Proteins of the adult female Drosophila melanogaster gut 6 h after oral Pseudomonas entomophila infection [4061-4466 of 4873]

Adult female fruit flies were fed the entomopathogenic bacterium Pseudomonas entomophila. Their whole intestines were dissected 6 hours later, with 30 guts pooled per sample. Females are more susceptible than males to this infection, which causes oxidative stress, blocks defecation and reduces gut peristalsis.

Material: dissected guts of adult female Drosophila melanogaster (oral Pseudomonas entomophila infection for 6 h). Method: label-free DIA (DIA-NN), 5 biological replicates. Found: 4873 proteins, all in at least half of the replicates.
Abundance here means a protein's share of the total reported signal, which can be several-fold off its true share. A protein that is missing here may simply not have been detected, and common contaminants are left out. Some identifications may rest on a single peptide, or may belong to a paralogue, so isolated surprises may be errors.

4061. atpC, ATP synthase epsilon chain from Pseudomonas entomophila | 11 ppm
4062. CG33331, Phosphatidate cytidylyltransferase, mitochondrial | 11 ppm
4063. Mvk, Mevalonate kinase | 11 ppm
4064. Dmel\CG9300, Nucleolar protein 11 | 11 ppm
4065. cbc, Protein CLP1 homolog | 11 ppm
4066. fidipidine, Coiled-coil domain-containing protein 93 | 11 ppm
4067. dind, Diamond | 11 ppm
4068. Smu1, WD40 repeat-containing protein SMU1 | 11 ppm
4069. Dmel\CG1572, LD04844p | 11 ppm
4070. CG9890, Zinc finger protein 277 | 11 ppm
4071. CG6550, Threonylcarbamoyladenosine tRNA methylthiotransferase | 11 ppm
4072. Sdc, Syndecan | 11 ppm
4073. Mcm7, DNA replication licensing factor Mcm7 | 11 ppm
4074. Atg3, Autophagy-related 3 | 11 ppm
4075. or, Adaptor protein complex AP-3 small chain sigma3 | 11 ppm
4076. Dmel\CG32483, Retinoid-inducible serine carboxypeptidase | 11 ppm, detected in 4 of 5
4077. Cht6, Chitinase 6, isoform C | 11 ppm
4078. Edc3, Enhancer of mRNA-decapping protein 3 | 11 ppm
4079. CG5902, Uncharacterized protein CG5902 | 11 ppm
4080. mRpS18C, GEO10172p1 | 11 ppm, detected in 4 of 5
4081. CG10982, Uncharacterized protein, isoform B | 11 ppm, detected in 4 of 5
4082. Gmer, Probable GDP-L-fucose synthase | 11 ppm
4083. PCNA, Proliferating cell nuclear antigen | 11 ppm
4084. egh, Beta-1,4-mannosyltransferase egh | 11 ppm
4085. Dbp73D, Probable ATP-dependent RNA helicase Dbp73D | 11 ppm
4086. Dmel\CG1344, Uncharacterized protein, isoform A | 11 ppm, detected in 4 of 5
4087. Dmel\CG7488, GTPase Era, mitochondrial | 11 ppm
4088. Dph1, 2-(3-amino-3-carboxypropyl)histidine synthase subunit 1 | 11 ppm
4089. CG2909, ADP-ribosylarginine hydrolase CG2909 | 11 ppm
4090. Dlc90F, Dynein light chain Tctex-type | 11 ppm
4091. Dmel\CG9135, CG9135 protein | 11 ppm
4092. Dmel\CG14712, LD43047p | 11 ppm
4093. GXIVsPLA2, GXIVsPLA2, isoform A | 11 ppm
4094. Naus, CTTNBP2 N-terminal-like protein | 11 ppm, detected in 4 of 5
4095. Dmel\CG4554, DRIM domain-containing protein | 11 ppm
4096. Ugt49B1, UDP-glucuronosyltransferase | 10 ppm, detected in 4 of 5
4097. Argp, Acid phosphatase | 10 ppm
4098. Sph35, Phenoloxidase-activating factor 2 | 10 ppm
4099. Pih1D1, PIH1 domain containing 1, isoform D | 10 ppm
4100. CG8810, GEO02273p1 | 10 ppm, detected in 3 of 5
4101. Mvl, Protein Malvolio | 10 ppm
4102. Lk6, non-specific serine/threonine protein kinase | 10 ppm
4103. IntS3, Integrator complex subunit 3 | 10 ppm
4104. CstF50, WD repeat-containing protein 55 homolog | 10 ppm
4105. Spn27A, Serine protease inhibitor 27A | 10 ppm
4106. Cyp6a22, Cytochrome P450 6a22 | 10 ppm, detected in 4 of 5
4107. Wdr62, WD repeat domain 62, isoform G | 10 ppm
4108. Rbf, Retinoblastoma family protein | 10 ppm
4109. Dmel\CG15706, RE36877p | 10 ppm, detected in 4 of 5
4110. CG3558, FHIP family protein CG3558 | 10 ppm
4111. Tango4, Pleiotropic regulator 1 | 10 ppm
4112. cysD, Sulfate adenylyltransferase subunit 2 from Pseudomonas entomophila | 10 ppm
4113. CG7766, Probable phosphorylase b kinase regulatory subunit alpha | 10 ppm
4114. Dtd, D-aminoacyl-tRNA deacylase | 10 ppm
4115. Dmel\CG3223, GH08043p | 10 ppm
4116. Naa30A, N-alpha-acetyltransferase 30A | 10 ppm
4117. Adck1, AarF domain-containing kinase 1 | 10 ppm
4118. Dmel\CG10226, Uncharacterized protein, isoform A | 10 ppm, detected in 4 of 5
4119. Cyp4g15, Cytochrome P450 4g15 | 10 ppm
4120. unmet, Carnosine N-methyltransferase unmet | 10 ppm
4121. Glyctk, Glycerate kinase | 10 ppm
4122. Lac, Lachesin | 10 ppm
4123. Dmel\CG14434, Uncharacterized protein, isoform C | 10 ppm
4124. Fen1, Flap endonuclease 1 | 10 ppm
4125. LManIV, Alpha-mannosidase | 10 ppm, detected in 3 of 5
4126. Glut1, Glucose transporter type 1 | 10 ppm
4127. EG:100G10.1, EG:100G10.1 protein | 10 ppm
4128. Dmel\CG6329, Protein quiver | 10 ppm
4129. E(bx), Nucleosome-remodeling factor subunit NURF301 | 10 ppm
4130. cmb, Combover, isoform A | 10 ppm
4131. Wrb, AT11343p | 10 ppm, detected in 4 of 5
4132. Nup188, Nucleoporin Nup188 | 10 ppm
4133. nAChRalpha6, Nicotinic acetylcholine receptor alpha6, isoform E | 10 ppm
4134. EG:171E4.4, GEO08311p1 | 10 ppm, detected in 3 of 5
4135. Dmel\CG2186, Uncharacterized protein, isoform C | 10 ppm
4136. Mcm5, DNA replication licensing factor Mcm5 | 10 ppm
4137. Cyp40, Cyclophilin 40, isoform A | 10 ppm
4138. mt:ND4L, NADH-ubiquinone oxidoreductase chain 4L | 10 ppm
4139. fry, Protein furry | 10 ppm
4140. Argk2, Arginine kinase | 10 ppm
4141. Dmel\CG11110, Mitochondrial inner membrane protease subunit 2 | 10 ppm
4142. Dmel\CG13390, Mitochondrial ribosome-associated GTPase 2 | 10 ppm
4143. pdxH, Pyridoxine/pyridoxamine 5'-phosphate oxidase from Pseudomonas entomophila | 10 ppm
4144. GH20028p, NFX1-type zinc finger-containing protein 1 | 10 ppm
4145. MED1, Mediator of RNA polymerase II transcription subunit 1 | 10 ppm, detected in 4 of 5
4146. Atu, Another transcription unit protein | 9.9 ppm
4147. AsnS, Asparagine synthetase [glutamine-hydrolyzing] | 9.9 ppm
4148. Aladin, Aladin | 9.9 ppm, detected in 4 of 5
4149. defl, Integrator complex subunit 7 | 9.9 ppm
4150. MESR3, Misexpression suppressor of ras 3, isoform B | 9.9 ppm
4151. grau, Transcription factor grauzone | 9.9 ppm, detected in 4 of 5
4152. Bap55, Brahma associated protein 55kD | 9.9 ppm, detected in 3 of 5
4153. GlcAT-I, Galactosylgalactosylxylosylprotein 3-beta-glucuronosyltransferase I | 9.9 ppm
4154. lldD, L-lactate dehydrogenase from Pseudomonas entomophila | 9.9 ppm
4155. Dmel\CG13014, RE09848p | 9.9 ppm
4156. TBPH, TAR DNA-binding protein 43 | 9.9 ppm
4157. pcm, 5'-3' exoribonuclease 1 | 9.9 ppm
4158. Doa, Serine/threonine-protein kinase Doa | 9.9 ppm, detected in 4 of 5
4159. Acbp6, Acyl-CoA binding protein 6, isoform A | 9.9 ppm, detected in 4 of 5
4160. Dmel\CG3356, HECT-type E3 ubiquitin transferase | 9.9 ppm
4161. Bbd, Uncharacterized protein, isoform A | 9.9 ppm
4162. LSm3, U6 snRNA-associated Sm-like protein LSm3 | 9.9 ppm, detected in 4 of 5
4163. NKCC, GH09711p | 9.8 ppm, detected in 4 of 5
4164. Hf, GH03980p | 9.8 ppm, detected in 3 of 5
4165. sm, Smooth, isoform T | 9.8 ppm
4166. Targ1, ADP-ribose glycohydrolase OARD1 | 9.8 ppm
4167. BG:DS00941.15, Uncharacterized protein | 9.8 ppm
4168. CG17486, Asparagine synthetase domain-containing protein CG17486 | 9.8 ppm
4169. dokb, RH45712p | 9.8 ppm, detected in 4 of 5
4170. Dmel\CG43691, Uncharacterized protein, isoform C | 9.8 ppm
4171. CHKov2, CHK domain ov2 | 9.8 ppm
4172. Noc3, Nucleolar complex protein 3 | 9.8 ppm
4173. ClC-a, Chloride channel protein 2 | 9.8 ppm
4174. CG31460, Protein KRTCAP2 homolog | 9.8 ppm, detected in 4 of 5
4175. Ada2b, Transcriptional adapter 2b | 9.7 ppm
4176. RabGGTb, Geranylgeranyl transferase type-2 subunit beta | 9.7 ppm
4177. Dmel\CG4884, MIP05919p | 9.7 ppm
4178. Ehbp1, Eps15 homology domain containing protein-binding protein 1, isoform F | 9.7 ppm
4179. Dmel\CG34301, GEO11065p1 | 9.7 ppm
4180. UBL3, LD03728p | 9.7 ppm
4181. axed, Axundead, isoform F | 9.7 ppm
4182. Lamtor2, Ragulator complex protein LAMTOR2 homolog | 9.7 ppm
4183. cg7879, FI22004p1 | 9.7 ppm
4184. Dmel\CG8032, LD37279p | 9.7 ppm
4185. Dmel\CG2931, RNA-binding protein 42 | 9.7 ppm
4186. Coq3, Ubiquinone biosynthesis O-methyltransferase, mitochondrial | 9.6 ppm
4187. Dmel\CG17930, LP08815p | 9.6 ppm
4188. nuoI, NADH-quinone oxidoreductase subunit I from Pseudomonas entomophila | 9.6 ppm
4189. kis, Kismet, isoform C | 9.6 ppm
4190. Dmel\CG7889, FI07229p | 9.6 ppm
4191. anon-WO0118547.367, 3-oxoacyl-[acyl-carrier-protein] synthase | 9.6 ppm
4192. ppl, Glycine cleavage system H protein, mitochondrial | 9.6 ppm
4193. DmNAT5, Transporter | 9.5 ppm
4194. CoRest, REST corepressor | 9.5 ppm
4195. Dmel\CG13667, NADPH-dependent diflavin oxidoreductase 1 | 9.5 ppm, detected in 4 of 5
4196. Dmel\CG7518, Uncharacterized protein, isoform H | 9.5 ppm
4197. asf1, Histone chaperone asf1 | 9.5 ppm, detected in 4 of 5
4198. Dmel\CG10286, GH12023p | 9.5 ppm
4199. Ugt303A1, UDP-glucuronosyltransferase | 9.5 ppm
4200. Rrp7, LD29822p | 9.5 ppm, detected in 4 of 5
4201. PAN2, PAN2-PAN3 deadenylation complex catalytic subunit PAN2 | 9.5 ppm
4202. SMC1, Structural maintenance of chromosomes protein | 9.5 ppm
4203. Dmel\CG8952, Peptidase S1 domain-containing protein | 9.5 ppm
4204. Btnd, Biotinidase | 9.4 ppm
4205. CG14230, Probable RNA-binding protein CG14230 | 9.4 ppm
4206. Dyb, Dystrobrevin, isoform F | 9.4 ppm
4207. Mtl, AT17867p | 9.4 ppm
4208. Khk, RE49431p | 9.4 ppm
4209. PGS1, CDP-diacylglycerol--glycerol-3-phosphate 3-phosphatidyltransferase | 9.4 ppm
4210. Dmel\CG13295, RE27477p | 9.4 ppm, detected in 4 of 5
4211. anon-35Fc, Transmembrane protein 147 | 9.4 ppm
4212. Dmel\CG12213, Uncharacterized protein, isoform C | 9.3 ppm
4213. Tbc1d22, LD44506p | 9.3 ppm
4214. Ptp69D, Tyrosine-protein phosphatase 69D | 9.3 ppm, detected in 4 of 5
4215. 15010468, Haloacid dehalogenase-like hydrolase domain-containing protein 2 | 9.3 ppm
4216. abs, ATP-dependent RNA helicase abstrakt | 9.3 ppm
4217. Dmel\CG9961, Phosphoglycerate kinase | 9.3 ppm
4218. Dmel\CG3163, LD24355p | 9.3 ppm
4219. RhoGAP19D, Rho GTPase activating protein at 19D, isoform D | 9.3 ppm
4220. mldr, Mitochondrial ribonuclease P catalytic subunit | 9.3 ppm
4221. slmb, Supernumerary limbs, isoform B | 9.3 ppm
4222. Rab3-GAP, Rab3 GTPase-activating protein non-catalytic subunit | 9.2 ppm
4223. p8, RH17958p | 9.2 ppm
4224. bero, UPAR/Ly6 domain-containing protein bero | 9.2 ppm
4225. Dmel\CG15653, FI16623p1 | 9.2 ppm, detected in 3 of 5
4226. Iml1, GATOR complex protein Iml1 | 9.2 ppm
4227. Nup58, Nuclear pore complex protein Nup58 | 9.2 ppm
4228. Cht8, Chitinase 8 | 9.2 ppm
4229. XRCC1, FI04011p | 9.2 ppm
4230. sra, Protein sarah | 9.2 ppm, detected in 4 of 5
4231. Dmel\CG1946, Acyltransferase | 9.2 ppm, detected in 4 of 5
4232. Slc25A46a, GH15472p | 9.2 ppm
4233. Dmel\CG8379, LD33793p | 9.1 ppm
4234. Cdk12, Cyclin-dependent kinase 12 | 9.1 ppm
4235. lipB, Octanoyltransferase from Pseudomonas entomophila | 9.1 ppm
4236. RIOK2, Non-specific serine/threonine protein kinase | 9.1 ppm
4237. dRNF34, Uncharacterized protein, isoform A | 9.1 ppm
4238. prod, Regulatory protein zeste | 9.1 ppm
4239. tn, Thin, isoform C | 9.1 ppm
4240. Slmap, Sarcolemmal membrane-associated protein | 9.1 ppm
4241. CG3434, Queuine tRNA-ribosyltransferase accessory subunit 2 | 9.1 ppm
4242. mEFTu2, Elongation factor Tu, mitochondrial | 9.1 ppm
4243. Pal2, Peptidyl-alpha-hydroxyglycine alpha-amidating lyase 2 | 9.1 ppm
4244. CG30049-PA, Peptidase_M28 domain-containing protein | 9 ppm
4245. Sgip1, AT02057p | 9 ppm
4246. htt, Huntingtin, isoform A | 9 ppm
4247. Rint1, RINT1-like protein | 9 ppm
4248. CG13770, FI18525p1 | 9 ppm
4249. red, LD22649p | 9 ppm, detected in 4 of 5
4250. p120ctn, Adherens junction protein p120 | 9 ppm, detected in 3 of 5
4251. thoc7, THO complex protein 7 | 8.9 ppm
4252. CtsL3, cathepsin L | 8.9 ppm, detected in 4 of 5
4253. trpB, Tryptophan synthase beta chain from Pseudomonas entomophila | 8.9 ppm
4254. l(2)34Fc, Defense protein l(2)34Fc | 8.9 ppm
4255. Dlg5, Discs large 5, isoform A | 8.9 ppm
4256. zf30C, LD23102p | 8.9 ppm
4257. Dmel\CG15279, Transporter | 8.9 ppm
4258. TfIIEbeta, Transcription initiation factor IIE subunit beta | 8.8 ppm, detected in 4 of 5
4259. Dmel\CG15155, Uncharacterized protein, isoform A | 8.8 ppm, detected in 4 of 5
4260. spoon, RE73736p | 8.8 ppm
4261. Rab3GAP1, Rab3 GTPase-activating protein catalytic subunit | 8.8 ppm
4262. Dmel\CG18596, LP02352p | 8.8 ppm, detected in 4 of 5
4263. Cpsf73, Cleavage and polyadenylation specificity factor 73 | 8.8 ppm
4264. hppy, Happyhour, isoform A | 8.7 ppm
4265. PGRP-LE, Peptidoglycan-recognition protein LE | 8.7 ppm
4266. MBD-R2, Protein MBD-R2 | 8.7 ppm
4267. hldE, Bifunctional protein HldE from Pseudomonas entomophila | 8.7 ppm
4268. Dmel\CG14645, TA01180p | 8.7 ppm
4269. Df31, Anon1A4 | 8.7 ppm
4270. Fip1, Pre-mRNA 3'-end-processing factor FIP1 | 8.7 ppm
4271. TotM, Protein Turandot M | 8.7 ppm
4272. Oatp58Da, Solute carrier organic anion transporter family member | 8.7 ppm
4273. Atg16, Autophagy-related 16, isoform F | 8.7 ppm
4274. Taf1, Transcription initiation factor TFIID subunit 1 | 8.6 ppm
4275. Timm29, RE03721p | 8.6 ppm
4276. Secp43, tRNA selenocysteine-associated protein 1 | 8.6 ppm, detected in 4 of 5
4277. Dmel\CG3335, RRM domain-containing protein | 8.6 ppm
4278. darP, Dual-action ribosomal maturation protein DarP from Pseudomonas entomophila | 8.6 ppm
4279. l(1)G0469, Lethal (1) G0469, isoform C | 8.6 ppm
4280. PDCD-5, GEO07442p1 | 8.6 ppm, detected in 4 of 5
4281. Dmel\CG12134, WD repeat-containing protein 89 | 8.6 ppm, detected in 4 of 5
4282. CG11935, palmitoyl-protein hydrolase | 8.6 ppm, detected in 4 of 5
4283. Tango14, Ditrans,polycis-polyprenyl diphosphate synthase ((2E,6E)-farnesyldiphosphate specific) | 8.6 ppm
4284. CG7860, Probable isoaspartyl peptidase/L-asparaginase CG7860 | 8.6 ppm
4285. d3635, 2',5'-phosphodiesterase 12 | 8.5 ppm
4286. U4-U6-60K, SD09427p | 8.5 ppm
4287. CG32194, Uncharacterized protein | 8.5 ppm
4288. PI31, Proteasome inhibitor PI31 subunit | 8.5 ppm, detected in 4 of 5
4289. mlt, GH13040p | 8.5 ppm
4290. PTPMT1, Phosphatidylglycerophosphatase and protein-tyrosine phosphatase 1 | 8.5 ppm
4291. Vps51, Vacuolar protein sorting-associated protein 51 homolog | 8.5 ppm
4292. Pkg21D, cGMP-dependent protein kinase, isozyme 1 | 8.5 ppm
4293. Dmel\CG12929, GEO10290p1 | 8.4 ppm
4294. CG12096, 26S proteasome non-ATPase regulatory subunit 5 | 8.4 ppm
4295. Ugt36E1, UDP-glucuronosyltransferase | 8.4 ppm
4296. Dmel\CG11964, LD41978p | 8.4 ppm
4297. lpxD, UDP-3-O-acylglucosamine N-acyltransferase from Pseudomonas entomophila | 8.4 ppm
4298. CT12789, RE59221p | 8.4 ppm
4299. Dmel\CG2701, EG:95B7.9 protein | 8.4 ppm
4300. Sas10, Something about silencing protein 10 | 8.4 ppm
4301. MFS3, Major facilitator superfamily transporter 3 | 8.4 ppm, detected in 4 of 5
4302. Pyroxd1, Pyridine nucleotide-disulfide oxidoreductase domain-containing protein 1 | 8.4 ppm
4303. wkd, TBC1 domain family member whacked | 8.3 ppm, detected in 4 of 5
4304. Mcr, LD23292p | 8.3 ppm
4305. Prp4k, Serine/threonine-protein kinase PRP4 homolog | 8.3 ppm, detected in 4 of 5
4306. Dredd, Caspase-8 | 8.3 ppm
4307. PIG-M, GPI mannosyltransferase 1 | 8.3 ppm, detected in 4 of 5
4308. Dmel\CG7582, lysoplasmalogenase | 8.3 ppm
4309. Dmel\CG14696, Arrestin_C domain-containing protein | 8.2 ppm, detected in 4 of 5
4310. Dmel\CG8249, FI02132p | 8.2 ppm, detected in 4 of 5
4311. Dmel\CG3520, FI21439p1 | 8.2 ppm
4312. sle, Protein slender lobes | 8.2 ppm
4313. trpD, Anthranilate phosphoribosyltransferase from Pseudomonas entomophila | 8.2 ppm, detected in 4 of 5
4314. wall, IP11764p | 8.2 ppm, detected in 4 of 5
4315. Larp7, La-related protein 7 | 8.2 ppm, detected in 4 of 5
4316. Dmel\CG9018, Uncharacterized protein, isoform A | 8.2 ppm
4317. rnhA, Ribonuclease H from Pseudomonas entomophila | 8.1 ppm
4318. Dmel\CG9372, Phenoloxidase-activating factor 2 | 8.1 ppm
4319. Plp, Pericentrin-like protein, isoform F | 8.1 ppm, detected in 4 of 5
4320. Dmel\CG7542, AT07769p | 8.1 ppm
4321. SP99, trypsin | 8.1 ppm, detected in 4 of 5
4322. Bulli, Regulator of MON1-CCZ1 complex | 8.1 ppm
4323. Liprin-alpha, Liprin-alpha, isoform E | 8.1 ppm
4324. Dmel\CG7246, RE67794p | 8 ppm
4325. Inx3, Innexin inx3 | 8 ppm, detected in 3 of 5
4326. CG5065, Putative fatty acyl-CoA reductase CG5065 | 8 ppm
4327. CG16760, Purine nucleoside phosphorylase | 8 ppm
4328. Ugt37C1, EG:EG0003.4 protein | 8 ppm, detected in 3 of 5
4329. Dmel\CG1951, LD39455p | 8 ppm, detected in 3 of 5
4330. thoc6, THO complex subunit 6 | 8 ppm
4331. CG13191, LYR motif-containing protein 2 | 7.9 ppm
4332. Csk, Tyrosine-protein kinase | 7.9 ppm
4333. CG17465, LD18032p | 7.9 ppm, detected in 3 of 5
4334. Mesh1, Guanosine-3',5'-bis(diphosphate) 3'-pyrophosphohydrolase MESH1 | 7.9 ppm
4335. dbe, KRR1 small subunit processome component homolog | 7.9 ppm
4336. Dmel\CG2794, PfkB domain-containing protein | 7.9 ppm
4337. hslO, 33 kDa chaperonin from Pseudomonas entomophila | 7.9 ppm, detected in 3 of 5
4338. Pde8, High affinity cAMP-specific and IBMX-insensitive 3',5'-cyclic phosphodiesterase 8 | 7.9 ppm
4339. CG8654-RA, GH28654p | 7.9 ppm, detected in 4 of 5
4340. Ctr1A, Copper transport protein | 7.9 ppm
4341. Dmel\CG17919, GH14494p | 7.9 ppm, detected in 4 of 5
4342. Git, ARF GTPase-activating protein Git | 7.9 ppm
4343. CG9645, Peptidase S1 domain-containing protein | 7.9 ppm
4344. Cog1, Conserved oligomeric Golgi complex subunit 1 | 7.9 ppm
4345. yellow-d, GH10609p | 7.8 ppm
4346. qkr58E-3, QKR58E-3 | 7.8 ppm
4347. Dmel\CG16721, LD23868p | 7.8 ppm
4348. mdcds_8484, Serine/threonine-protein kinase 11-interacting protein | 7.8 ppm
4349. Dmel\CG1943, Microtubule-associated protein Jupiter | 7.8 ppm, detected in 4 of 5
4350. Rcd5, GH01794p | 7.8 ppm
4351. Dmel\CG8028, Uncharacterized protein, isoform C | 7.8 ppm, detected in 4 of 5
4352. Dbp21E2, DEAD box protein 21E2 | 7.8 ppm
4353. CG8414, Polynucleotide 5'-hydroxyl-kinase NOL9 | 7.7 ppm
4354. CDC40, Pre-mRNA-processing factor 17 | 7.7 ppm
4355. idc, Identity crisis | 7.7 ppm
4356. Tes, Testin | 7.7 ppm, detected in 4 of 5
4357. Tsf2, Transferrin 2 | 7.7 ppm, detected in 3 of 5
4358. Dmel\CG2875, LD21615p | 7.7 ppm
4359. Epac, Exchange protein directly activated by cAMP, isoform E | 7.6 ppm, detected in 4 of 5
4360. hob, Protein hobbit | 7.6 ppm, detected in 4 of 5
4361. RhoGAP15B, Rho GTPase activating protein at 15B, isoform C | 7.6 ppm, detected in 4 of 5
4362. Wdr82, WD repeat-containing protein 82 | 7.6 ppm, detected in 3 of 5
4363. Atg7, Ubiquitin-like modifier-activating enzyme ATG7 | 7.6 ppm
4364. rho-7, Presenilins-associated rhomboid-like protein, mitochondrial | 7.6 ppm
4365. spas, Spastin | 7.6 ppm
4366. Dmel\CG31689, Uncharacterized protein, isoform H | 7.6 ppm
4367. ubiB, Probable protein kinase UbiB from Pseudomonas entomophila | 7.6 ppm
4368. abitram, Protein Abitram | 7.6 ppm
4369. Alg14, ALG14, UDP-N-acetylglucosaminyltransferase subunit | 7.5 ppm
4370. Reps, GH06923p | 7.5 ppm, detected in 4 of 5
4371. Idgf5, Chitinase-like protein Idgf5 | 7.5 ppm
4372. Dmel\CG5196, Palmitoyltransferase | 7.5 ppm
4373. Cyp305a1, Probable cytochrome P450 305a1 | 7.5 ppm
4374. Nrx-IV, Neurexin-4 | 7.5 ppm, detected in 4 of 5
4375. BORCS5, BLOC-1-related complex subunit 5 | 7.4 ppm
4376. nsl1, Non-specific lethal 1, isoform M | 7.4 ppm
4377. Taf9, Transcription initiation factor TFIID subunit 9 | 7.4 ppm
4378. Dmel\CG17327, Aminoacyl-tRNA hydrolase | 7.4 ppm
4379. SA1, LD34181p | 7.4 ppm, detected in 4 of 5
4380. RAF2, LD37257p | 7.4 ppm
4381. anon2A5, RE28913p | 7.3 ppm, detected in 3 of 5
4382. Pdp, GM14286p | 7.3 ppm, detected in 4 of 5
4383. aroB, 3-dehydroquinate synthase from Pseudomonas entomophila | 7.3 ppm
4384. Cf2, Chorion transcription factor Cf2 | 7.3 ppm, detected in 4 of 5
4385. Slu7, Pre-mRNA-splicing factor Slu7 | 7.3 ppm, detected in 4 of 5
4386. Ccz1, Vacuolar fusion protein CCZ1 homolog | 7.3 ppm
4387. Cpes, Ceramide phosphoethanolamine synthase | 7.3 ppm
4388. PIG-O, GPI ethanolamine phosphate transferase 3 | 7.3 ppm
4389. ari-1, E3 ubiquitin-protein ligase ariadne-1 | 7.3 ppm, detected in 3 of 5
4390. CG4456, Rhodanese domain-containing protein CG4456 | 7.3 ppm, detected in 4 of 5
4391. Dmel\CG2260, LD41718p | 7.2 ppm
4392. Dmel\CG6833, RNA exonuclease 4 | 7.2 ppm
4393. mthl15, Methuselah-like 15, isoform C | 7.2 ppm, detected in 3 of 5
4394. PheRS-m, Probable phenylalanine--tRNA ligase, mitochondrial | 7.2 ppm
4395. Rhau, RNA helicase | 7.2 ppm
4396. peb, Pebbled, isoform A | 7.2 ppm
4397. Als2, Alsin homolog | 7.2 ppm
4398. pes, Protein peste | 7.2 ppm
4399. Jarid2, Jumonji, AT rich interactive domain protein 2 | 7.2 ppm, detected in 4 of 5
4400. Dmel\CG18744, Arrestin_C domain-containing protein | 7.2 ppm
4401. Mocs3, Adenylyltransferase and sulfurtransferase MOCS3 | 7.1 ppm
4402. CG1846, Phosphatidylinositol-3,4-bisphosphate 4-phosphatase | 7.1 ppm
4403. minC, Probable septum site-determining protein MinC from Pseudomonas entomophila | 7.1 ppm, detected in 4 of 5
4404. Dmel\CG6283, RE56633p | 7.1 ppm, detected in 4 of 5
4405. Dmel\CG9896, RE45066p | 7.1 ppm
4406. Dmel\CG33012, Peptidase_M28 domain-containing protein | 7.1 ppm, detected in 4 of 5
4407. Dmel\CG4537, Cysteine-rich PDZ-binding protein | 7.1 ppm
4408. Uba3, Nedd8-activating enzyme E1 catalytic subunit | 7.1 ppm
4409. Dmel\CG9664, Uncharacterized protein, isoform A | 7.1 ppm
4410. Sirt2, NAD-dependent protein deacetylase Sirt2 | 7.1 ppm
4411. bru2, Bruno 2, isoform E | 7 ppm
4412. Acp36DE, Accessory gland protein Acp36DE | 7 ppm, detected in 4 of 5
4413. Dmel\CG10376, SD03870p | 7 ppm, detected in 4 of 5
4414. Dmel\CG14480, AT07420p | 7 ppm, detected in 4 of 5
4415. Cyp6v1, Probable cytochrome P450 6v1 | 7 ppm
4416. NEST:bs36c04, Polynucleotide adenylyltransferase | 7 ppm
4417. Atg4a, Cysteine protease | 7 ppm
4418. Dmel\CG15445, LD38858p | 6.9 ppm
4419. Dmel\CG17249, LD14179p | 6.9 ppm, detected in 4 of 5
4420. ACXD, Adenylate cyclase | 6.9 ppm
4421. Mfap1, Microfibrillar-associated protein 1 | 6.9 ppm
4422. Dmel\CG5783, GH05617p | 6.9 ppm
4423. PSEEN2299, UPF0502 protein PSEEN2299 from Pseudomonas entomophila | 6.9 ppm
4424. mino, BcDNA.GH07066 | 6.8 ppm
4425. Sur-8, Leucine-rich repeat protein soc-2 homolog | 6.8 ppm
4426. Piezo, Piezo-type mechanosensitive ion channel component | 6.8 ppm
4427. eIF4G2, Eukaryotic translation initiation factor 4G2, isoform A | 6.8 ppm
4428. Ctu1, Cytoplasmic tRNA 2-thiolation protein 1 | 6.8 ppm
4429. Mur18B, GH13361p | 6.8 ppm, detected in 4 of 5
4430. TfIIB, Transcription initiation factor IIB | 6.8 ppm
4431. Vps37B, LD45836p | 6.8 ppm
4432. GstD3, Inactive glutathione S-transferase D3 | 6.8 ppm, detected in 3 of 5
4433. rpoZ, DNA-directed RNA polymerase subunit omega from Pseudomonas entomophila | 6.8 ppm
4434. Hap40, GH09650p | 6.7 ppm
4435. Miga, Mitoguardin | 6.7 ppm
4436. prfA, Peptide chain release factor 1 from Pseudomonas entomophila | 6.7 ppm, detected in 4 of 5
4437. snu, Snustorr, isoform A | 6.7 ppm
4438. Not10, CCR4-NOT transcription complex subunit 10 | 6.7 ppm
4439. Muc68E, Mucin 68E | 6.7 ppm, detected in 4 of 5
4440. SWIP, WASH complex subunit 4 | 6.7 ppm
4441. Ndc1, Nucleoporin Ndc1 | 6.6 ppm
4442. Pcf11, Pre-mRNA cleavage complex 2 protein Pcf11 | 6.6 ppm
4443. Dmel\CG11699, Transmembrane protein 242 | 6.6 ppm
4444. mnmA, tRNA-specific 2-thiouridylase MnmA from Pseudomonas entomophila | 6.6 ppm
4445. gshA, Glutamate--cysteine ligase from Pseudomonas entomophila | 6.6 ppm
4446. Dus2, Dihydrouridine synthase 2, isoform A | 6.6 ppm
4447. Evi5, Ecotropic viral integration site 5 ortholog | 6.6 ppm
4448. Ance-4, Angiotensin-converting enzyme | 6.6 ppm
4449. mbm, Protein mushroom body miniature | 6.6 ppm
4450. Gcat, 2-amino-3-ketobutyrate coenzyme A ligase, mitochondrial | 6.6 ppm, detected in 4 of 5
4451. Dmel\CG12024, GH08896p | 6.5 ppm
4452. puf, Ubiquitin carboxyl-terminal hydrolase puf | 6.5 ppm
4453. PIG-X, Phosphatidylinositol-glycan biosynthesis class X protein | 6.5 ppm, detected in 4 of 5
4454. CG10057, LD36051p | 6.5 ppm, detected in 4 of 5
4455. CG6108, Uncharacterized protein, isoform O | 6.5 ppm, detected in 4 of 5
4456. Dmel\CG4610, Protein MTO1 homolog, mitochondrial | 6.5 ppm
4457. Ggamma1, Guanine nucleotide-binding protein subunit gamma-1 | 6.5 ppm, detected in 4 of 5
4458. R5_2R:11947059..11948303, LD33689p | 6.5 ppm, detected in 4 of 5
4459. Dmel\CG14883, FI21838p1 | 6.5 ppm
4460. Ttc1, Tetratricopeptide repeat protein 1 | 6.5 ppm
4461. PSEEN3084, Putative glutamate--cysteine ligase 2 from Pseudomonas entomophila | 6.5 ppm, detected in 4 of 5
4462. Dmel\CG33340, AT20732p | 6.5 ppm, detected in 3 of 5
4463. Dmel\CG7049, FGE-sulfatase domain-containing protein | 6.4 ppm, detected in 3 of 5
4464. Dmel\CG11123, RH42110p | 6.4 ppm
4465. CT11439, Leucine-rich repeat-containing protein 59 | 6.4 ppm, detected in 4 of 5
4466. Dmel\CG10098, LD30995p | 6.4 ppm